Title: Proteome of human WM3734 melanoma cells carrying an empty shRNA vector [1-334 of 1673]

WM3734 is a human melanoma cell line. These cells were transduced with the empty lentiviral pLKO.1 vector, selected with puromycin and grown in low-serum melanoma medium. They serve as the control for cells in which the mitochondrial calcium uniporter pore subunit MCU was knocked down by shRNA. Whole-cell lysates were measured by label-free data-independent (SWATH) mass spectrometry.

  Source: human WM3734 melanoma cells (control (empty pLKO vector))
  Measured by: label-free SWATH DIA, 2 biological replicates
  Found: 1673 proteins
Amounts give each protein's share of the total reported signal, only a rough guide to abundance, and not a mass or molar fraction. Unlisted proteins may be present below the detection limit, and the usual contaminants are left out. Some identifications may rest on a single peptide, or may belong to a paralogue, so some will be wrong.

PKM (Pyruvate kinase PKM): 4.8%; ACTB (Actin, cytoplasmic 1): 3.4%; GAPDH (Glyceraldehyde-3-phosphate dehydrogenase): 3.2%; LDHA (L-lactate dehydrogenase A chain): 2.2%; HSP90AB1 (Heat shock protein HSP 90-beta): 1.8%; TKT (Transketolase): 1.3%; HSP90B1 (Endoplasmin): 1.3%; HSP90AA1 (Heat shock protein HSP 90-alpha): 1.2%; MIF (Macrophage migration inhibitory factor): 1.2%; LDHB (L-lactate dehydrogenase B chain): 1.1%.
ANXA5 (Annexin A5): 1.1%; FASN (Fatty acid synthase): 1%; PRDX6 (Peroxiredoxin-6): 0.95%; LGALS3 (Galectin-3): 0.91%; EEF2 (Elongation factor 2): 0.87%; PPIB (Peptidyl-prolyl cis-trans isomerase B): 0.85%; PDIA3 (Protein disulfide-isomerase A3): 0.8%; PGK1 (Phosphoglycerate kinase 1): 0.78%; P4HB (Protein disulfide-isomerase): 0.77%; CTSD (Cathepsin D): 0.73%.
ATP5F1A (ATP synthase F(1) complex subunit alpha, mitochondrial): 0.69%; TPI1 (Triosephosphate isomerase): 0.67%; PPIA (Peptidyl-prolyl cis-trans isomerase A): 0.67%; PDIA6 (Protein disulfide-isomerase A6): 0.64%; ACLY (ATP-citrate synthase): 0.6%; NAMPT (Nicotinamide phosphoribosyltransferase): 0.59%; ANXA2 (Annexin A2): 0.57%; GSTP1 (Glutathione S-transferase P): 0.56%; ATP5F1B (ATP synthase F(1) complex subunit beta, mitochondrial): 0.54%; ALDH1A3 (Retinaldehyde dehydrogenase 3): 0.54%.
PFN1 (Profilin-1): 0.53%; PRDX1 (Peroxiredoxin-1): 0.51%; HSPB1 (Heat shock protein beta-1): 0.51%; MYH9 (Myosin-9): 0.48%; CLTC (Clathrin heavy chain): 0.48%; PDIA4 (Protein disulfide-isomerase A4): 0.47%; ANXA1 (Annexin A1): 0.47%; RAB7A (Ras-related protein Rab-7a): 0.45%; EEF1G (Elongation factor 1-gamma): 0.44%; RPS27A (Ubiquitin-ribosomal protein eS31 fusion protein): 0.42%.
ENO1 (Alpha-enolase): 0.42%; SND1 (Staphylococcal nuclease domain-containing protein 1): 0.42%; GSN (Gelsolin): 0.41%; RPL6 (Large ribosomal subunit protein eL6): 0.4%; TFRC (Transferrin receptor protein 1): 0.4%; HSPA1B (Heat shock 70 kDa protein 1B): 0.39%; TXNDC5 (Thioredoxin domain-containing protein 5): 0.39%; ANXA6 (Annexin A6): 0.38%; VCP (Transitional endoplasmic reticulum ATPase): 0.36%; SERPINH1 (Serpin H1): 0.36%.
TUBB (Tubulin beta chain): 0.36%; PYGB (Glycogen phosphorylase, brain form): 0.36%; VAT1 (Synaptic vesicle membrane protein VAT-1 homolog): 0.35%; RPL7 (Large ribosomal subunit protein uL30): 0.34%; RAB11B (Ras-related protein Rab-11B): 0.34%; VIM (Vimentin): 0.34%; MDH2 (Malate dehydrogenase, mitochondrial): 0.33%; FSCN1 (Fascin): 0.33%; HNRNPK (Heterogeneous nuclear ribonucleoprotein K): 0.32%; CFL1 (Cofilin 1 (Non-muscle), isoform CRA_a (Cofilin-1)): 0.32%.
HSPD1 (60 kDa heat shock protein, mitochondrial): 0.31%; ALDOA (Fructose-bisphosphate aldolase (EC 4.1.2.13)): 0.31%; ATP1A1 (Sodium/potassium-transporting ATPase subunit alpha-1): 0.3%; PABPC1 (Polyadenylate-binding protein 1): 0.29%; RPS4X (Small ribosomal subunit protein eS4, X isoform): 0.29%; IDH1 (Isocitrate dehydrogenase [NADP] cytoplasmic): 0.28%; TALDO1 (Transaldolase): 0.28%; RPSA (40S ribosomal protein SA): 0.28%; EEF1D (Elongation factor 1-delta): 0.25%; SEPTIN9 (Septin-9): 0.25%.
G6PD (Glucose-6-phosphate 1-dehydrogenase): 0.25%; MYH10 (Myosin-10): 0.24%; HSPA5 (Endoplasmic reticulum chaperone BiP): 0.24%; UBA1 (Ubiquitin-like modifier-activating enzyme 1): 0.24%; RPL4 (Large ribosomal subunit protein uL4): 0.24%; HSD17B4 (Peroxisomal multifunctional enzyme type 2): 0.24%; WDR1 (WD repeat-containing protein 1): 0.23%; RPS16 (Small ribosomal subunit protein uS9): 0.23%; DYNC1H1 (Cytoplasmic dynein 1 heavy chain 1): 0.23%; TUFM (Elongation factor Tu, mitochondrial): 0.22%.
CCT3 (T-complex protein 1 subunit gamma): 0.22%; PCBP2 (Poly(rC)-binding protein 2): 0.22%; CAP1 (Adenylyl cyclase-associated protein 1): 0.21%; CANX (Calnexin): 0.21%; RAB5C (Ras-related protein Rab-5C): 0.21%; RPS3A (Small ribosomal subunit protein eS1): 0.21%; TCP1 (T-complex protein 1 subunit alpha): 0.2%; KPNB1 (Importin subunit beta-1): 0.2%; ACOT7 (Cytosolic acyl coenzyme A thioester hydrolase): 0.2%; PCBP1 (Poly(rC)-binding protein 1): 0.19%.
YWHAG (14-3-3 protein gamma): 0.19%; RPS3 (Small ribosomal subunit protein uS3): 0.19%; RPLP0 (Large ribosomal subunit protein uL10): 0.19%; AHCY (Adenosylhomocysteinase): 0.19%; GSS (Glutathione synthetase): 0.19%; CCT4 (T-complex protein 1 subunit delta): 0.19%; PARK7 (Parkinson disease protein 7): 0.18%; APMAP (Adipocyte plasma membrane-associated protein): 0.18%; CYB5R3 (NADH-cytochrome b5 reductase 3): 0.18%; NCL (Nucleolin): 0.18%.
CLIC1 (Chloride intracellular channel protein 1): 0.18%; CTSB (Cathepsin B): 0.18%; LGALS1 (Galectin-1): 0.18%; SPTBN1 (Spectrin beta chain, non-erythrocytic 1): 0.18%; HSPA8 (Heat shock cognate 71 kDa protein): 0.18%; LRRC59 (Leucine-rich repeat-containing protein 59): 0.18%; CNP (2',3'-cyclic-nucleotide 3'-phosphodiesterase): 0.17%; HADHA (Trifunctional enzyme subunit alpha, mitochondrial): 0.17%; RPS20 (Small ribosomal subunit protein uS10): 0.17%; CCT8 (T-complex protein 1 subunit theta): 0.17%.
RAN (GTP-binding nuclear protein Ran): 0.17%; PHB2 (Prohibitin-2): 0.17%; GPI (Glucose-6-phosphate isomerase (EC 5.3.1.9)): 0.17%; SHMT2 (Serine hydroxymethyltransferase, mitochondrial): 0.17%; ATP6V1A (V-type proton ATPase catalytic subunit A): 0.17%; STOM (Stomatin): 0.16%; PGD (6-phosphogluconate dehydrogenase, decarboxylating): 0.16%; SLC3A2 (Amino acid transporter heavy chain SLC3A2): 0.16%; RPL22 (60S ribosomal protein L22 (Ribosomal protein L22, isoform CRA_b)): 0.16%; RPS18 (Small ribosomal subunit protein uS13): 0.16%.
HSPE1 (10 kDa heat shock protein, mitochondrial): 0.16%; RPS15A (40S ribosomal protein S15a): 0.16%; RACK1 (Small ribosomal subunit protein RACK1): 0.16%; CAND1 (Cullin-associated NEDD8-dissociated protein 1): 0.16%; QDPR (Dihydropteridine reductase): 0.16%; TLN1 (Talin-1): 0.15%; RPS9 (40S ribosomal protein S9 (Ribosomal protein S9, isoform CRA_a)): 0.15%; SLC25A3 (Phosphate carrier protein, mitochondrial): 0.15%; PRDX4 (Peroxiredoxin-4): 0.15%; ATP5PO (ATP synthase peripheral stalk subunit OSCP, mitochondrial): 0.15%.
PHGDH (D-3-phosphoglycerate dehydrogenase (EC 1.1.1.95)): 0.15%; COLGALT1 (Procollagen galactosyltransferase 1): 0.15%; GSTO1 (Glutathione S-transferase omega-1): 0.15%; UBE2N (Ubiquitin-conjugating enzyme E2 N): 0.15%; HSPA9 (Stress-70 protein, mitochondrial): 0.14%; WARS1 (Tryptophan--tRNA ligase, cytoplasmic): 0.14%; KHSRP (Far upstream element-binding protein 2): 0.14%; ACAT2 (Acetyl-CoA acetyltransferase, cytosolic): 0.14%; CS (Citrate synthase, mitochondrial): 0.14%; DDX1 (ATP-dependent RNA helicase DDX1): 0.14%.
HEXB (Beta-hexosaminidase subunit beta): 0.14%; PEPD (Xaa-Pro dipeptidase): 0.13%; RPL34 (Large ribosomal subunit protein eL34): 0.13%; CACYBP (Calcyclin-binding protein): 0.13%; FLNA (Filamin-A): 0.13%; RPL27A (60S ribosomal protein L27a): 0.13%; YWHAQ (14-3-3 protein theta): 0.13%; CCT5 (T-complex protein 1 subunit epsilon): 0.13%; KPNA2 (Importin subunit alpha-1): 0.13%; YWHAZ (14-3-3 protein zeta/delta): 0.13%.
RNH1 (Ribonuclease inhibitor): 0.13%; PSME1 (Proteasome activator complex subunit 1): 0.13%; RPL14 (Large ribosomal subunit protein eL14): 0.13%; MTHFD1 (C-1-tetrahydrofolate synthase, cytoplasmic): 0.13%; RPS13 (Small ribosomal subunit protein uS15): 0.13%; CALU (Calumenin): 0.13%; PRKDC (DNA-dependent protein kinase catalytic subunit): 0.13%; MDH1 (Malate dehydrogenase, cytoplasmic): 0.13%; PHB1 (Prohibitin 1): 0.13%; RPN1 (Dolichyl-diphosphooligosaccharide--protein glycosyltransferase subunit 1): 0.13%.
CSPG4 (Chondroitin sulfate proteoglycan 4): 0.12%; ACO2 (Aconitate hydratase, mitochondrial): 0.12%; HADHB (Trifunctional enzyme subunit beta, mitochondrial): 0.12%; PEBP1 (Phosphatidylethanolamine-binding protein 1): 0.12%; PSMA1 (Proteasome subunit alpha type-1): 0.12%; HSPA4 (Heat shock 70 kDa protein 4): 0.12%; ARPC4-TTLL3 (Actin-related protein 2/3 complex subunit 4): 0.12%; ACSL3 (Fatty acid CoA ligase Acsl3): 0.12%; PLOD3 (Multifunctional procollagen lysine hydroxylase and glycosyltransferase LH3): 0.12%; ICAM1 (Intercellular adhesion molecule 1): 0.12%.
RPL10A (Large ribosomal subunit protein uL1): 0.12%; HYOU1 (Hypoxia up-regulated protein 1): 0.11%; NPEPPS (Aminopeptidase (EC 3.4.11.-)): 0.11%; AARS1 (Alanine--tRNA ligase, cytoplasmic): 0.11%; XRCC5 (X-ray repair cross-complementing protein 5): 0.11%; RPL27 (Large ribosomal subunit protein eL27): 0.11%; FDPS (Farnesyl pyrophosphate synthase): 0.11%; HNRNPA2B1 (Heterogeneous nuclear ribonucleoproteins A2/B1): 0.11%; DDOST (Dolichyl-diphosphooligosaccharide--protein glycosyltransferase 48 kDa subunit (Oligosaccharyl transferase 48 kDa subunit)): 0.11%; GOT2 (Aspartate aminotransferase, mitochondrial): 0.11%.
GPNMB (Transmembrane glycoprotein NMB): 0.11%; CD44 (CD44 antigen): 0.11%; CALR (Calreticulin): 0.11%; TUBA1A (Tubulin alpha-1A chain): 0.11%; YWHAE (14-3-3 protein epsilon): 0.11%; COPA (Coatomer subunit alpha): 0.11%; ETFB (Electron transfer flavoprotein subunit beta): 0.1%; A0A0U1RRH7 (Histone H2A): 0.1%; EIF5A (Eukaryotic translation initiation factor 5A-1): 0.1%; PSMB2 (Proteasome subunit beta type-2): 0.1%.
PRDX5 (Peroxiredoxin-5, mitochondrial): 0.1%; ERP29 (Endoplasmic reticulum resident protein 29): 0.1%; UGP2 (UTP--glucose-1-phosphate uridylyltransferase (EC 2.7.7.9)): 0.1%; RPL7A (Large ribosomal subunit protein eL8): 0.099%; EIF4A1 (Eukaryotic initiation factor 4A-I): 0.099%; BLVRA (Biliverdin reductase A): 0.099%; RPL5 (Large ribosomal subunit protein uL18): 0.099%; LMAN2 (Vesicular integral-membrane protein VIP36): 0.095%; PLS3 (Plastin-3): 0.094%; CCT6A (T-complex protein 1 subunit zeta): 0.094%.
XRCC6 (X-ray repair cross-complementing protein 6): 0.093%; LMNA (Prelamin-A/C): 0.092%; PSMC2 (26S proteasome regulatory subunit 7): 0.092%; RAC1 (Ras-related C3 botulinum toxin substrate 1): 0.092%; RPS8 (40S ribosomal protein S8): 0.091%; LRPPRC (Leucine-rich PPR motif-containing protein, mitochondrial): 0.091%; COTL1 (Coactosin-like protein): 0.091%; CSE1L (Exportin-2): 0.09%; DSTN (Destrin): 0.089%; ATIC (Bifunctional purine biosynthesis protein ATIC): 0.089%.
ACTN4 (Alpha-actinin-4): 0.089%; QARS1 (Glutamine--tRNA ligase): 0.086%; RPL3 (Large ribosomal subunit protein uL3): 0.086%; RPL31 (60S ribosomal protein L31): 0.086%; SSBP1 (Single-stranded DNA-binding protein, mitochondrial): 0.085%; PCNA (Proliferating cell nuclear antigen): 0.085%; PGLS (6-phosphogluconolactonase): 0.084%; PRDX2 (Peroxiredoxin-2): 0.084%; TUBA4A (Tubulin alpha-4A chain): 0.082%; PSMA7 (Proteasome subunit alpha type-7): 0.082%.
TUBB4B (Tubulin beta-4B chain): 0.082%; IMPDH2 (Inosine-5'-monophosphate dehydrogenase 2): 0.082%; YWHAB (14-3-3 protein beta/alpha): 0.081%; RPL15 (Ribosomal protein L15): 0.081%; ITGAV (Integrin alpha-V): 0.081%; DHX9 (ATP-dependent RNA helicase A): 0.081%; CKAP4 (Cytoskeleton-associated protein 4): 0.08%; CNDP2 (Cytosolic non-specific dipeptidase): 0.08%; MSN (Moesin): 0.079%; ARPC5 (Actin-related protein 2/3 complex subunit 5): 0.079%.
DARS1 (Aspartate--tRNA ligase, cytoplasmic): 0.079%; PAICS (Bifunctional phosphoribosylaminoimidazole carboxylase/phosphoribosylaminoimidazole succinocarboxamide synthetase): 0.079%; IPO7 (Importin-7): 0.078%; VDAC1 (Non-selective voltage-gated ion channel VDAC1): 0.077%; RAP1A (Ras-related protein Rap-1A): 0.077%; TXNRD1 (Thioredoxin reductase 1, cytoplasmic): 0.076%; STIP1 (Stress-induced-phosphoprotein 1): 0.076%; ACAA1 (3-ketoacyl-CoA thiolase, peroxisomal): 0.076%; RPS19 (Small ribosomal subunit protein eS19): 0.076%; PIR (Pirin): 0.075%.
RTN4 (Reticulon): 0.075%; PSMD13 (26S proteasome non-ATPase regulatory subunit 13): 0.074%; PRDX3 (Thioredoxin-dependent peroxide reductase, mitochondrial): 0.074%; VARS1 (Valine--tRNA ligase): 0.073%; FARSB (Phenylalanine--tRNA ligase beta subunit): 0.073%; ILF2 (cDNA FLJ51660, highly similar to Interleukin enhancer-binding factor 2): 0.073%; COPB1 (Coatomer subunit beta): 0.073%; DDB1 (DNA damage-binding protein 1): 0.073%; MAP1B (Microtubule-associated protein 1B): 0.073%; GDF15 (Growth/differentiation factor 15): 0.073%.
SERPINE2 (Glia-derived nexin): 0.073%; STMN1 (Stathmin): 0.073%; HDLBP (High density lipoprotein binding protein (Vigilin), isoform CRA_a (Vigilin)): 0.072%; PSMB5 (Proteasome subunit beta type-5): 0.072%; PDCD6IP (Programmed cell death 6-interacting protein): 0.072%; TPP1 (Tripeptidyl-peptidase 1): 0.072%; MCM7 (DNA replication licensing factor MCM7): 0.072%; RPS11 (Small ribosomal subunit protein uS17): 0.072%; PSMD2 (26S proteasome non-ATPase regulatory subunit 2): 0.072%; RPS2 (40S ribosomal protein S2): 0.072%.
IARS (Isoleucine--tRNA ligase, cytoplasmic (Isoleucine-tRNA synthetase, isoform CRA_d)): 0.071%; SPARC (SPARC): 0.071%; PSMD11 (26S proteasome non-ATPase regulatory subunit 11): 0.071%; ATP1B3 (Sodium/potassium-transporting ATPase subunit beta-3): 0.07%; APEH (Acylamino-acid-releasing enzyme): 0.07%; DLST (Dihydrolipoyllysine-residue succinyltransferase component of 2-oxoglutarate dehydrogenase complex, mitochondrial): 0.07%; PLOD1 (Procollagen-lysine,2-oxoglutarate 5-dioxygenase 1): 0.07%; PA2G4 (Proliferation-associated protein 2G4): 0.068%; HARS1 (Histidine--tRNA ligase, cytoplasmic): 0.068%; YARS1 (Tyrosine--tRNA ligase, cytoplasmic): 0.068%.
ACTN1 (Alpha-actinin-1): 0.068%; MT-CO2 (Cytochrome c oxidase subunit 2): 0.067%; RARS1 (Arginine--tRNA ligase, cytoplasmic): 0.067%; ALDOC (Fructose-bisphosphate aldolase C): 0.067%; AK2 (Adenylate kinase 2, mitochondrial (AK 2) (EC 2.7.4.3) (ATP-AMP transphosphorylase 2) (ATP:AMP phosphotransferase) (Adenylate monophosphate kinase)): 0.067%; ETF1 (Eukaryotic peptide chain release factor subunit 1 (cDNA FLJ56175, highly similar to Eukaryotic peptide chain release factor subunit1)): 0.067%; ARHGAP1 (Rho GTPase-activating protein 1): 0.067%; RPS10 (Small ribosomal subunit protein eS10): 0.067%; EIF4G1 (Eukaryotic translation initiation factor 4 gamma 1): 0.066%; ATP6V1B2 (V-type proton ATPase subunit B, brain isoform): 0.066%.
DDX3X (ATP-dependent RNA helicase DDX3X): 0.065%; AKAP12 (A-kinase anchor protein 12): 0.065%; RPS25 (Small ribosomal subunit protein eS25): 0.065%; ASNA1 (ATPase ASNA1 (EC 3.6.-.-) (Arsenical pump-driving ATPase) (Arsenite-stimulated ATPase)): 0.064%; CSTB (Cystatin-B): 0.064%; SRM (Spermidine synthase): 0.064%; PPP2CA (Serine/threonine-protein phosphatase 2A catalytic subunit alpha isoform): 0.064%; NSF (Vesicle-fusing ATPase): 0.063%; RPL17 (60S ribosomal protein L17): 0.063%; DDT (D-dopachrome decarboxylase): 0.063%.
PSMB1 (Proteasome subunit beta type-1): 0.062%; RAB1A (Ras-related protein Rab-1A): 0.062%; GRHPR (Glyoxylate reductase/hydroxypyruvate reductase): 0.061%; GLO1 (Lactoylglutathione lyase): 0.061%; CPOX (Oxygen-dependent coproporphyrinogen-III oxidase, mitochondrial): 0.061%; GNS (N-acetylglucosamine-6-sulfatase (EC 3.1.6.14) (Glucosamine-6-sulfatase)): 0.06%; RPS12 (Small ribosomal subunit protein eS12): 0.06%; VPS35 (Vacuolar protein sorting-associated protein 35): 0.06%; OAT (Ornithine aminotransferase, mitochondrial): 0.06%; ESYT1 (Extended synaptotagmin-1): 0.06%.
TMX1 (Thioredoxin-related transmembrane protein 1): 0.06%; TPM3 (Tropomyosin alpha-3 chain): 0.059%; RPL12 (Large ribosomal subunit protein uL11): 0.059%; ALDH7A1 (Alpha-aminoadipic semialdehyde dehydrogenase): 0.059%; ANXA11 (Annexin A11): 0.059%; PDCD10 (Programmed cell death protein 10): 0.059%; TBCA (Tubulin-specific chaperone A): 0.059%; CYCS (Cytochrome c): 0.058%; PSMD5 (26S proteasome non-ATPase regulatory subunit 5): 0.058%; UGDH (UDP-glucose 6-dehydrogenase): 0.058%.
ELAVL1 (ELAV-like protein 1): 0.057%; SPTAN1 (Spectrin alpha chain, non-erythrocytic 1): 0.057%; PDIA5 (Protein disulfide-isomerase A5): 0.057%; SEC61A1 (cDNA FLJ59739, highly similar to Protein transport protein Sec61 subunit alpha isoform 1): 0.057%; EHD4 (EH domain-containing protein 4): 0.057%; RPS7 (Small ribosomal subunit protein eS7): 0.057%; EIF2S1 (Eukaryotic translation initiation factor 2 subunit 1): 0.057%; UQCRC1 (Cytochrome b-c1 complex subunit 1, mitochondrial): 0.057%; NME1 (Nucleoside diphosphate kinase A): 0.057%; RPL18 (60S ribosomal protein L18): 0.057%.
PGAM1 (Phosphoglycerate mutase 1): 0.057%; PSAT1 (Phosphoserine aminotransferase): 0.057%; HSD17B10 (3-hydroxyacyl-CoA dehydrogenase type-2): 0.057%; MVP (Major vault protein): 0.056%; PSMC4 (26S proteasome regulatory subunit 6B): 0.056%; ACADVL (Very long-chain specific acyl-CoA dehydrogenase, mitochondrial): 0.056%; EIF3A (Eukaryotic translation initiation factor 3 subunit A): 0.056%; IQGAP1 (Ras GTPase-activating-like protein IQGAP1): 0.056%; PGM1 (Phosphoglucomutase-1): 0.056%; CYC1 (Cytochrome c1, heme protein, mitochondrial): 0.055%.
RPL30 (60S ribosomal protein L30): 0.055%; HSPH1 (Heat shock protein 105 kDa): 0.055%; ACAT1 (Acetyl-CoA acetyltransferase, mitochondrial): 0.055%; ARCN1 (Coatomer subunit delta): 0.055%.

Glycolytic enzymes lead the list: pyruvate kinase, GAPDH, lactate dehydrogenases A and B, phosphoglycerate kinase and triosephosphate isomerase all rank near the top. ER folding factors (endoplasmin, several protein disulfide-isomerases, cyclophilin B) are prominent, and so is the aldehyde dehydrogenase ALDH1A3.